Title: met-6 Folylpolyglutamate synthase, Neurospora crassa

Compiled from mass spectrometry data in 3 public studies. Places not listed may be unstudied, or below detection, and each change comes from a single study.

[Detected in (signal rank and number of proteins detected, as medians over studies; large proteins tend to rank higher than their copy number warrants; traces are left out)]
• conidia  no. 1100 of 3600 (1 study)
• cultured cells  no. 1500 of 3200 (2 studies, 1500 to 1600)
• mycelium  no. 1800 of 3600 (1 study)